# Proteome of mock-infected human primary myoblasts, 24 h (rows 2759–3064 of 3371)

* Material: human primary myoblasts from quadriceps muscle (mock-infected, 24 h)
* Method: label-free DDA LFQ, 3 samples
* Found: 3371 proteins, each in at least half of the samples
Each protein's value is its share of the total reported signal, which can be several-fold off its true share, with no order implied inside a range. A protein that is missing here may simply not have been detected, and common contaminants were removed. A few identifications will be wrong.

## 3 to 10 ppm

* AAR2
* ABCB7
* ABI2
* ACADSB
* ACBD5
* ADAMTS5
* ADISSP
* AKR1C3
* AKT2
* AKT3
* ALDH1L1
* ALDH3A2
* ALG1
* ALKBH5
* ARHGAP18
* ARHGAP35
* ARHGEF40
* ARL6IP4
* ASCC1
* ASCC2
* ATAD3B
* ATG16L1
* AUP1
* AVEN
* B3GLCT
* BCAS3
* BCL2L13
* BIN3
* BLOC1S3
* C19orf25
* C1orf50
* CBL
* CBS
* CBX5
* CC2D1B
* CCDC25
* CCDC80
* CCDC86
* CCND1
* CD274
* CD276
* CDC42BPA
* CDC73
* CDH13
* CDK11A/CDK11B
* CDK5
* CDKN1A
* CDR2L
* CELF1
* CERS2
* CHPF2
* CLCC1
* CLIC3
* CLIP2
* CNBP
* CNOT3
* COG1
* COG3
* COMMD10
* CORO7
* CPD
* CRABP2
* CRYL1
* CST3
* CTNNBL1
* DBT
* DCK
* DCLK2
* DDX18
* DDX20
* DDX24
* DDX54
* DENND10/DENND10P1
* DHCR7
* DHX30
* DHX36
* DIDO1
* DMD
* DNAJA3
* DNAJB12
* DNAJB2
* DNASE2
* DOCK5
* DOHH
* DPH5
* DPY19L1
* DPYSL4
* DUSP23
* EEFSEC
* EGLN1
* EHBP1
* ELP1
* EML3
* EPDR1
* FABP3
* FBXL18
* FCHSD1
* FHIP2A
* FNDC3A
* FOCAD
* FUCA1
* GABARAPL2
* GALNT1
* GALNT5
* GAMT
* GAR1
* GNB4
* GNPAT
* GOLGA1
* GOLGA5
* GPAA1
* GPNMB
* GSK3A
* GSTT2B/GSTT2
* HAPLN1
* HAS1
* HDAC6
* HDAC7
* HDDC3
* HIP1
* HOMER3
* HSD17B11
* IGFBP4
* IK
* IKBKB
* IMPACT
* IPO11
* IPO8
* ITM2B
* ITPK1
* ITSN1
* KCTD10
* KCTD5
* KIDINS220
* KRAS
* KRT19
* LEMD3
* LLGL1
* LPXN
* LRSAM1
* LSS
* MAN2A1
* MAP2K4
* MAPRE2
* MARK2
* MFSD10
* MGAT1
* MGST3
* Mgu
* MLF2
* MLST8
* MMUT
* MRE11
* MRPL21
* MRTO4
* MTREX
* MVB12A
* MXRA8
* MYH7
* MYPN
* NCBP1
* NCDN
* NCK1
* NCOR2
* NDST1
* NDUFB4
* NDUFC2/NDUFC2-KCTD14
* NDUFS5
* NEMF
* NEU1
* NFIC
* NFKB1
* NISCH
* NPC1
* NRG1
* NUBP1
* NUP107
* NUP37
* ODR4
* OSGEP
* P4HTM
* PALMD
* PAM16
* PAXX
* PDPK1/PDPK2P
* PDS5B
* PEAK1
* PGGT1B
* PGP
* PI4K2A
* PIEZO1
* PIP5K1A
* PLA2G15
* PLAT
* POLR1C
* PPIL4
* PPP1R11
* PPP3CB
* PPP4C
* PPP6R2
* PRNP
* PRPF3
* PSME4
* PSMG3
* PTGES
* PTP4A2
* PUM3
* RAB2B
* RAB34
* RAB4A
* RABGEF1
* RABL6
* RAP2C/RAP2A
* RASA3
* RAVER1
* RBBP6
* RBM10
* RBM15
* RBM28
* RDH14
* RETREG3
* RETSAT
* RIPK1
* RLIG1
* RNF181
* RNF214
* RNPS1
* RPL7L1
* RRP9
* SAMD4B
* SCFD2
* SCO1
* SCUBE3
* SDE2
* SEC14L2
* SEMA3C
* SEPTIN10
* SHOC2
* SLC12A2
* SLC25A13
* SLC25A4
* SLC30A1
* SMPD4
* SMURF2
* SPAG7
* SPTLC2
* SRC
* SSU72
* STARD13
* STAT6
* STING1
* STK26
* STK38L
* STK4
* TAB1
* TACO1
* TBC1D10B
* TBC1D24
* TBC1D2B
* TBCC
* TCEA1
* TFAM
* TMED1
* TMED4
* TMX2
* TOMM22
* TOR1B
* TP53RK
* TPBG
* TRAFD1
* TRAM1
* TRAPPC6B
* TRIM32
* TRIP4
* TSFM
* TTC4
* TTC9
* TUSC3
* TXNIP
* UAP1L1
* UBE2A
* UBE2Q1
* UBL4A
* UBQLN4
* UCKL1
* USE1
* USP39
* USP8
* VPS26C
* VPS33B
* VPS36
* VPS37B
* VPS51
* VPS53
* VTI1A
* WAPL
* WDR13
* WDR45B
* WDR48
* WDR6
* WIPI1
* XPO5
* ZC3H7A
* ZNF326
* ZNF622
* ZNFX1